**Lipid composition of human breast milk collected at delivery**

Breast milk was collected around the time of birth from mothers in a mother–infant cohort that also measured per- and polyfluoroalkyl substances (PFAS) in maternal serum. Lipids were extracted with a chloroform–methanol (Folch-type) procedure and profiled by reversed-phase liquid chromatography with quadrupole time-of-flight mass spectrometry in negative ion mode. Milk fat is mostly triacylglycerol packaged in fat globules, each surrounded by a membrane that carries phospholipids, sphingomyelin and other polar lipids.

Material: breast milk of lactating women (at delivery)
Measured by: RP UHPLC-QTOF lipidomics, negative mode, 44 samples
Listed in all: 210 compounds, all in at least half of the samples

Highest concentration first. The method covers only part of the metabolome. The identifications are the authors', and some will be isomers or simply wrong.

TG 16:0_18:1_18:2; TG 18:1_18:1_18:1; TG 50:1; TG 18:1_18:1_18:2; TG 14:0_18:1_18:1; TG 18:1_18:2_18:2; TG 14:0_16:0_18:1; TG 16:0_18:2_18:2; TG 12:0_18:1_18:1 or TG 14:0_16:0_18:2; TG 16:1_18:1_12:0; TG 50:3; TG 56:2; TG 56:3; TG 48:3; TG 52:0; TG 50:0.
TG 16:0_16:0_16:0; TG 18:2_18:2_18:2 or TG 18:1_18:2_18:3; TG 16:1_14:0_16:1; TG 14:0_16:0_16:0; DG 36:3; TG 52:2; TG 51:2; TG 51:1; TG 18:0_18:1_20:4; TG 16:0_16:0_12:0; TG 16:0_18:2_18:3; TG 56:4; TG 54:7; TG 52:3; TG 54:3; TG 54:2.
TG 54:6; TG 54:4; TG 18:1_18:1_22:6; TG 53:2; TG 58:8; TG 54:5; TG 50:2; DG 34:2; TG 58:9; PC 16:0/18:1; TG 49:1; TG 16:0_18:1_22:5 or TG 18:1_18:1_20:4; TG 16:0_18:2_22:6; PC 36:2; TG 48:1; TG 16:0_22:1_16:0.
SM 42:2;O2; TG 52:4; PC 16:0/16:0; TG 53:3; TG 50:5; DG 18:1_18:1; SM 18:1;O2/24:0; DG 36:4; TG 51:3; PC 34:2; TG 49:2; TG 14:1_16:1_18:0; TG 18:0_18:0_18:0; SM 18:1;O2/16:0; CE 18:1; TG 52:6.
TG 18:0_20:3_18:0; SM 40:1;O2; TG 52:5; TG 48:0; PE 18:0/18:1; PC 30:0; PC 36:4; TG 51:4; TG 58:10; TG 56:6; TG 47:1; SM 36:1;O2; TG 56:9; TG 49:0; PC 36:1; PE P-16:0/20:4.
PC 36:3; TG 20:1_16:0_20:3; TG 47:2; TG 53:4; TG 38:1; PE O-38:5 or PE P-38:4; PE 18:1/18:2; TG 15:0_18:2_16:1; TG 53:5; TG 49:3; PC 32:1; TG O-52:2 or TG P-52:1; PE O-16:0/18:1; PE 18:0/20:4; TG 58:6; PE 16:0/18:1.
PE P-16:0/18:2; PE O-16:0/22:6 or PE P-18:0/20:5; TG 56:5; TG O-52:1 or TG P-52:0; CE 18:2; SM 40:2;O2; TG 60:7; PE P-18:0/18:2; SM 41:1;O2; PE P-18:0/18:1; PS 41:4; SM 42:3;O2; PC 38:4; TG 47:0; PE 18:0/22:6; PE P-16:0/22:6.
SM 32:1;O2; TG 16:0_18:2_22:5; PE 38:5; LPC 18:0; LPC 16:0; PE 16:0/18:2; TG 45:0; PE O-16:1/20:5; PE O-16:1_20:3; PC O-16:0/18:1; PC 38:3; PC 38:5; PE O-18:1_22:6; SM 39:1;O2; PC 33:0; PE P-18:0_22:5 or PE P-20:1_20:4.
SM 41:2;O2; SM 38:2;O2; Cer 18:1;O2/24:0; PS 22:4_19:1; PC O-32:0; SM 18:0;O2/16:0; PC 34:3; SM 36:2;O2; Cer 18:1;O2/24:1; PE 18:0_20:4; TG 37:0; PC O-34:2; PI 18:0_20:4; PE O-18:1_22:4; SM 33:1;O2; PC 33:1.
PC 35:1; SM 16:1;O2/18:1 or SM 18:2;O2/16:0; PI 22:4_22:0; LPC 18:2; PE 16:0_20:4; PC 38:6; PC 40:6; SM 37:1;O2; HexCer 18:1;O2/24:0; PC O-36:3; TG 15:1_18:1_18:1; PC 18:0/18:0; SM 36:0;O2; Cer 18:1;O2/22:0; SM 42:1;O2; PI 18:0_20:3.
PE O-18:2/22:6; PE 16:0/20:4; PC 32:2; PC 38:1; PE 16:0/22:6; PC O-36:4; PC O-34:3; PC P-18:0/18:1; TG 48:4; PC O-32:1; PE P-18:0/22:6; PC O-38:5; HexCer 18:1;O2/22:0; PC 40:5; PS 17:0_22:6; PC 36:5.
SM 18:0;O2/14:0; PC O-38:4; Cer d36:1; PC O-36:5; SM 18:1;O2/12:0; LacCer 18:1;O2/16:0; PC 40:4; LPC 14:0; PC 40:7; PC 37:2; PE 18:0_22:6; PC 20:3_22:5; LPC 20:5; HexCer 18:1;O2/23:0; Cer 18:1;O2/16:0; Cer 36:1;O2.
PC P-18:0/22:6; PC 35:3; SM 39:2;O2; Cer 18:1;O2/23:0; Cer 18:1;O2/20:0; PE P-16:0_20:4; SM 18:2;O2/14:0; LPC 16:1; LPC 22:6; PC 18:3_18:1; PC 40:8; LPC 20:4; SM 31:1; PC O-38:6; PC 37:3; Cer 18:1;O2/14:0.
PC 37:4; LPC 20:3.

Triacylglycerols dominate the list, led by species built from palmitic, oleic and linoleic acids such as TG 16:0_18:1_18:2 and TG 18:1_18:1_18:1, as expected for milk fat. Phosphatidylcholines, sphingomyelins and ceramides, which are typical of the milk fat globule membrane, appear at much lower levels. Milk at birth is colostrum or early transitional milk, so its composition differs from that of established mature milk.